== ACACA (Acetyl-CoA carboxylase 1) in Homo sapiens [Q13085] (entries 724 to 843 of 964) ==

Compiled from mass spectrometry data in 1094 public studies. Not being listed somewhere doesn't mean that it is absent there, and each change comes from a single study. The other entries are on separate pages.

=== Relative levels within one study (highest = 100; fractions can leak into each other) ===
• K562 cells 100, NOMO-1 cells 77, MOLM-16 cells 49
• fractions of HEK293T cells: REEP5-positive ER membrane vesicles 100, whole 58, microsomes 52
• fractions of MDA-MB-231 cells: small extracellular vesicles 100, blebbisomes 28, motile vesicles 17, large extracellular vesicles 15

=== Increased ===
• 22Rv1 prostate cancer cells vs benign RWPE-1 cells, both in MEM [human 22Rv1 prostate cancer cells vs human RWPE-1 benign prostate epithelial cells]: 2.8x (n=3)
• adrenocortical tumour vs normal adrenal tissue [adrenal gland tissue from children]: 1.6x (n=32)
• EBV infection (2 days) vs uninfected [primary B cells isolated from human peripheral blood and cultured]: 2.6x (n=3)
• EBV infection (4 days) vs uninfected [primary B cells isolated from human peripheral blood and cultured]: 3.8x (n=3)
• EBV infection (7 days) vs uninfected [primary B cells isolated from human peripheral blood and cultured]: 4x (n=3)
• EBV infection (14 days) vs uninfected [primary B cells isolated from human peripheral blood and cultured]: 3.2x (n=3)
• EBV infection (28 days) vs uninfected [primary B cells isolated from human peripheral blood and cultured]: 3.1x (n=3)
• 20 µM E2 vs untreated [human BT474 breast cancer cells]: 1.9x (n=4)
• SARS-CoV-2 infection (24 h) vs mock [human Calu-3 cells]: 1.6x (n=3)
• colorectal cancer tumor vs adjacent normal tissue [colon tissue from colorectal cancer patients]: 1.9x (n=45)
• 1% O2 vs 20% O2 for 7 days [primary human coronary artery endothelial cells cultured for 7 days]: 1.9x (n=5)
• rosiglitazone vs solvent control [adipocytes differentiated in culture from stromal vascular fraction cells of human subcutaneous adipose tissue]: 14x (n=7)
• gefitinib-resistant HCC827/GR vs parental HCC827 [human HCC827 lung adenocarcinoma cells]: 6x (n=3)
• MG132 vs DMSO in cysteine-free medium [human HEK293T cells]: 2.4x (n=4)
• serum starvation (0.01% FBS, 1 day) vs complete medium [proliferative early-passage human IMR90 lung fibroblasts]: 2.5x (n=3)
• iPSC 201B7 vs parental dermal fibroblasts [human induced pluripotent stem cells 201B7 vs human dermal fibroblasts HDF1388 in culture]: 3.5x (n=3)
• lesional vs non-lesional skin of psoriasis patients [laser-microdissected inner epidermis (excluding stratum corneum) of human skin biopsies]: 1.6x (n=8)
• JC polyomavirus infection (day 21) vs mock infection [small extracellular vesicles from the supernatant of human iPSC-derived astrocytes]: 3.5x (n=4)
• JC polyomavirus infection (day 28) vs mock infection [small extracellular vesicles from the supernatant of human iPSC-derived astrocytes]: 3.8x (n=4)
• HSV-1 (MOI 1, 5 days) vs mock infection [human iPSC-derived (KOLF2.1J) neurons differentiated for 21 days]: 1.5x (n=3)
• differentiation day 4 (96 h) vs proliferating myoblasts (day -1) [immortalized human KM155C25 skeletal muscle satellite cells]: 1.3x (n=3)
• LNCaP prostate cancer cells vs benign RWPE-1 cells, both in MEM [human LNCaP prostate cancer cells vs human RWPE-1 benign prostate epithelial cells]: 2.2x (n=3)
• 10 nM R1881 vs ethanol vehicle [human LNCaP cells grown in charcoal-stripped serum medium]: 1.5x (n=3)
• transformed M1B26 cells vs MCF10A cells [FACS-sorted green-labelled human M1B26 cells (transformed MCF10A derivative) vs FACS-sorted red-labelled human MCF10A breast epithelial cells]: 1.5x (n=5)
• hypoxia (1% O2) vs normoxia [mitochondria isolated from human MCF-7 cells]: 3x
• long-term estrogen-deprived (LTED) vs parental, both serum-starved and unstimulated [human MCF7 breast cancer cells]: 3.3x (n=3)
• long-term estrogen-deprived (LTED) cells in their own estrogen-free medium vs parental cells in normal medium [human MCF7 breast cancer cells]: 3.1x (n=3)
• long-term estrogen deprivation vs parental regular medium [human MCF7 breast cancer cells]: 3.3x (n=3)
• palbociclib (7 days) vs DMSO, in serum-containing medium [human MDA-MB-231 breast cancer cells]: 1.8x (n=2)
• palbociclib (7 days) vs DMSO, serum-free medium for the last 24 h [human MDA-MB-231 breast cancer cells]: 1.7x (n=3)
• Zika virus Pf13 (48 h) vs mock-infected [human primary myoblasts from quadriceps muscle]: quantified only in Pf13 48 h (n=3)
• doxycycline-induced CDS2 knockout vs DMSO vehicle [human OMM2.5 uveal melanoma cells expressing Cas9 with a doxycycline-inducible CDS2 sgRNA]: 1.8x (n=3)
• sotorasib plus JWJ-01-306 vs sotorasib alone (3 days) [human pancreatic ductal adenocarcinoma cells]: 1.6x (n=3)
• JWJ-01-306 (5 days) vs DMSO [human pancreatic ductal adenocarcinoma cells]: 1.7x (n=3)
• sotorasib plus JWJ-01-306 vs sotorasib alone (5 days) [human pancreatic ductal adenocarcinoma cells]: 2.1x (n=3)
• day 59 duct-like organoids vs day 13 pancreatic progenitors [pancreatic cells differentiated in vitro from human embryonic stem cell line HUES8]: 1.4x (n=3)
• PC3 prostate cancer cells vs benign RWPE-1 cells, both in MEM [human PC3 prostate cancer cells vs human RWPE-1 benign prostate epithelial cells]: 1.6x (n=3)
• palbociclib alone (enlarged) vs palbociclib plus Torin1 for 6 days [human RPE1 cells arrested in G1 with palbociclib]: 1.5x (n=3)
• enlarged cells vs contact-inhibited cells, both in palbociclib for 6 days [human RPE1 cells arrested in G1 with palbociclib]: 1.4x (n=3)
• differentiation for 10 days vs undifferentiated, wild type [human SH-SY5Y neuroblastoma cells]: 1.6x (n=3)
• chronic vs acute stimulation at day 8 [in vitro stimulated primary human T cells]: 2.1x (n=3)

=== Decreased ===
• riboflavin-deficient vs 1 µM riboflavin medium, 144 h [human A375 melanoma cells]: 2.3x (n=5)
• 24 h after induction vs uninduced, both DMSO vehicle [chromatin fraction of human BLaER1 cells]: 1.6x (n=3)
• c9+FTLD-TDP vs healthy control [brain tissue from human donors]: 2.5x (n=10)
• 100 µM paraquat (24 h) vs untreated [primary human brain microvascular endothelial cells expanded in culture]: 1.6x (n=3)
• day 25 vs day 0 of differentiation [human cerebral organoids derived from stem cells]: 1.8x (n=4)
• day 43 vs day 0 of differentiation [human cerebral organoids derived from stem cells]: 1.7x (n=4)
• day 70 vs day 0 of differentiation [human cerebral organoids derived from stem cells]: 1.8x (n=4)
• day 120 vs day 0 of differentiation [human cerebral organoids derived from stem cells]: 2x (n=4)
• interferon gamma (600 ng/ml, 48 h) vs DMSO vehicle control [colorectal cancer patient-derived organoid cells expanded in culture]: 1.5x (n=3)
• cortical organoids (IDMA medium) vs undifferentiated iPSCs [10-week cortical organoids differentiated from human induced pluripotent stem cells vs human induced pluripotent stem cells (UCLiOO017-A-1 line)]: 2.7x (n=3)
• cortical organoids (BrainPhys medium) vs undifferentiated iPSCs [10-week cortical organoids differentiated from human induced pluripotent stem cells vs human induced pluripotent stem cells (UCLiOO017-A-1 line)]: 3.4x (n=3)
• 30 days of differentiation vs undifferentiated stem cells [human neocortex-derived neuroepithelial stem cell cultures]: 2.4x (n=3)
• 60 days of differentiation vs undifferentiated stem cells [human neocortex-derived neuroepithelial stem cell cultures]: 2.4x (n=3)
• 90 days of differentiation vs undifferentiated stem cells [human neocortex-derived neuroepithelial stem cell cultures]: 3x (n=3)
• 120 days of differentiation vs undifferentiated stem cells [human neocortex-derived neuroepithelial stem cell cultures]: 2.9x (n=2)
• embryoid bodies vs iPSCs [embryoid bodies differentiated from human hi12 iPSCs vs human hi12 induced pluripotent stem cells]: 1.9x (n=3)
• embryoid body differentiation vs undifferentiated stem cells [embryoid bodies differentiated from human H9 embryonic stem cells vs human H9 embryonic stem cells]: 1.4x (n=3)
• embryoid body differentiation vs undifferentiated stem cells [embryoid bodies differentiated from human HS980 embryonic stem cells vs human HS980 embryonic stem cells]: 1.9x (n=3)
• polychromatophilic stage vs late basophilic stage [FACS-sorted erythroid cells from in vitro differentiation of human CD34+ hematopoietic stem and progenitor cells]: 1.7x (n=4)
• YRDC knockdown vs control knockdown, both in high threonine medium [human GSC456 glioblastoma stem cells]: 1.4x (n=4)
• USP18 knockout vs wild type, both treated with IFN [human HAP1 cells]: 1.6x (n=3)
• MRPS27 knockout vs wild type [human HEK293 cells]: 2x (n=4)
• MRPS31 knockout vs wild type [human HEK293 cells]: 2.9x (n=4)
• hypoxia (1% O2, 1 week) vs normoxia (21% O2) [human HEK293 wild-type cells]: 1.6x (n=3)
• ATPAF1, ATPAF2 and FMC1 triple knockout vs wild type [mitoplasts from human HEK293 cells]: 2.2x (n=2)
• chronic heat stress 39 °C for 1 day vs 37 °C, wild type [human HEK293T cells]: 1.5x (n=3)
• day 12 of hepatogenic differentiation vs day 0 undifferentiated [human induced pluripotent stem cells undergoing hepatogenic differentiation]: 3.5x (n=4)
• day 12 of HC3X differentiation vs day 0 undifferentiated [human induced pluripotent stem cells undergoing hepatogenic differentiation]: 2.6x (n=4)
• day 20 of HC3X differentiation vs day 0 undifferentiated [human induced pluripotent stem cells undergoing hepatogenic differentiation]: 6.8x (n=4)
• HNF4A DNA-binding domain deletion vs wild type, at day 9 [hepatic progenitor cells (day 9 of differentiation) derived from human embryonic stem cells]: 1.8x (n=4)
• sodium butyrate (0.5 mM, 5 days) vs undifferentiated [human HL-60 clone 15 cells]: 1.6x (n=4)
• sodium butyrate plus IL-5 (5 days) vs undifferentiated [human HL-60 clone 15 cells]: 1.6x (n=4)
• PHD2 and GSTP1 double knockout vs control [human HT29 colorectal cancer cells]: 1.6x (n=3)
• day 7 vs day 0 of differentiation [human imBMEP-A immortalized bone marrow erythroid progenitor cells]: 19x (n=8)
• DMAG-17 (3 days) vs untreated [proliferative early-passage human IMR90 lung fibroblasts]: 1.9x (n=3)
• induced hepatocytes vs iPSCs, both control [induced hepatocytes differentiated from human iPSCs in culture vs human induced pluripotent stem cells]: 3.1x (n=5)
• Ngn2-induced neurons (18 days) vs hiPSCs [human hiPSC-derived Ngn2-induced neurons vs human hiPSCs]: 2.8x (n=2)
• day 1 vs day 0 of neuronal differentiation [H9 human embryonic stem cells differentiating into induced neurons by NGN2 induction]: 1.7x (n=2)
• day 2 vs day 0 of neuronal differentiation [H9 human embryonic stem cells differentiating into induced neurons by NGN2 induction]: 2.1x (n=2)
• day 4 vs day 0 of neuronal differentiation [H9 human embryonic stem cells differentiating into induced neurons by NGN2 induction]: 3.8x (n=2)
• day 6 vs day 0 of neuronal differentiation [H9 human embryonic stem cells differentiating into induced neurons by NGN2 induction]: 3.9x (n=2); this study has 3 more such comparisons
• 9 days of differentiation vs undifferentiated iPSCs [human iPSC-derived NGN2-induced glial-free excitatory neurons (igNeurons) differentiated from iPSCs]: 2.5x (n=3)
• day 40 neurons vs undifferentiated iPSCs [human iPSC-derived NGN2-induced glial-free excitatory neurons (igNeurons) differentiated from iPSCs]: 2.5x (n=3)
• day 7 of neuronal induction vs undifferentiated iPSCs [human iPSC-derived cells carrying doxycycline-inducible NGN2, cultured feeder-free]: 1.7x (n=3)
• day 14 of neuronal induction vs undifferentiated iPSCs [human iPSC-derived cells carrying doxycycline-inducible NGN2, cultured feeder-free]: 1.7x (n=3)
• day 60 vs day 5 of maturation, wild type [human iPSC-derived cardiomyocytes]: 4.2x (n=3)
• day 60 vs day 5 of maturation, cTnC D65A mutant [human iPSC-derived cardiomyocytes]: 2.3x (n=3)
• iPSC-derived endothelial cells (day 21) vs undifferentiated iPSCs [human iPSC-derived endothelial cells vs human induced pluripotent stem cells]: 2.1x (n=3)
• day 17 of differentiation vs day 0 [human induced pluripotent stem cells differentiated into keratinocytes in culture]: 2.3x (n=5)
• day 3 of neuronal differentiation vs undifferentiated iPSCs [human KOLF2.1J iPSCs differentiated into neurons in culture]: 2x (n=5)
• day 7 of neuronal differentiation vs undifferentiated iPSCs [human KOLF2.1J iPSCs differentiated into neurons in culture]: 2.1x (n=5)
• day 10 of neuronal differentiation vs undifferentiated iPSCs [human KOLF2.1J iPSCs differentiated into neurons in culture]: 2.3x (n=5)
• day 14 of neuronal differentiation vs undifferentiated iPSCs [human KOLF2.1J iPSCs differentiated into neurons in culture]: 2.4x (n=5); this study has 2 more such comparisons
• day 3 vs day 0 of doxycycline-induced NGN3 differentiation [human NGN3-inducible iPSC-derived neurons (NGN3m line) differentiated in culture]: 1.7x (n=3)
• day 5 vs day 0 of doxycycline-induced NGN3 differentiation [human NGN3-inducible iPSC-derived neurons (NGN3m line) differentiated in culture]: 1.7x (n=3)
• day 4 of differentiation vs day 0 iPSCs [human Ff-I01 iPSCs differentiated into hepatocyte-like cells in 2D culture]: 1.4x (n=2)
• day 7 of differentiation vs day 0 iPSCs [human Ff-I01 iPSCs differentiated into hepatocyte-like cells in 2D culture]: 3.8x (n=3)
• day 9 of differentiation vs day 0 iPSCs [human Ff-I01 iPSCs differentiated into hepatocyte-like cells in 2D culture]: 3.8x (n=3)
• day 11 of differentiation vs day 0 iPSCs [human Ff-I01 iPSCs differentiated into hepatocyte-like cells in 2D culture]: 2.9x (n=3); this study has 3 more such comparisons
• apical-out suspension culture vs Matrigel culture, both in differentiation medium for 6 days [human jejunal enteroids derived from adult stem cells]: 3.4x (n=4)
• PMA vs untreated, in SNORD127-inactivated cells [human K562 cells with SNORD127 gene inactivated]: 2.4x (n=3)
• PMA vs untreated, in SNORD98-inactivated cells [human K562 cells with SNORD98 gene inactivated]: 2.1x (n=4)
• PMA vs untreated, in SNORD91A-inactivated cells [human K562 cells with SNORD91A gene inactivated]: 2.5x (n=4)
• imatinib-resistant ImR vs parental K562, both drug-free [human K562 chronic myeloid leukemia cells and their imatinib-resistant derivative ImR]: 1.4x (n=4)
• differentiation day 1 (24 h) vs proliferating myoblasts (day -1) [immortalized human KM155C25 skeletal muscle satellite cells]: 1.3x (n=3)
• lymphocyte-rich hepatocellular carcinoma vs adjacent normal tissue [formalin-fixed paraffin-embedded liver tissue from patients with hepatocellular carcinoma]: 1.8x (n=13)
• day 15 of differentiation vs day 0, wild type [human LUHMES cells differentiated towards neurons in culture]: 2x (n=3)
• ruxolitinib vs untreated, both in hypoxia (1% O2) [mitochondria isolated from human MCF-7 cells]: 3.1x
• Melbourne Medium vs conventional DMEM, both in 2D culture [human MDA-MB-231 breast cancer cells]: 1.8x (n=4)
• PMA vs untreated [human MO3.13 oligodendroglial cell line]: 1.8x (n=3)
• 100 nM crenolanib vs DMSO control [human MOLM-14 acute myeloid leukemia cells]: 1.4x (n=3)
• crenolanib plus HPI-1 combination vs DMSO control [human MOLM-14 acute myeloid leukemia cells]: 1.5x (n=3)
• 100 nM crenolanib vs DMSO control [extracellular vesicles secreted by human MOLM-14 acute myeloid leukemia cells]: 1.5x (n=3)
• 10 nM crenolanib plus 50 nM HPI-1 vs DMSO control [extracellular vesicles secreted by human MOLM-14 acute myeloid leukemia cells]: 1.4x (n=3)
• neural progenitor cells vs pluripotent stem cells [neural progenitor cells differentiated from human induced pluripotent stem cells vs human induced pluripotent stem cells]: 2.6x (n=6)
• day 21 neural stem cells vs day 0 iPSCs [3D neural stem cell spheroids derived from human SBAD2 iPSCs by neural induction vs human SBAD2 induced pluripotent stem cells]: 1.8x (n=5)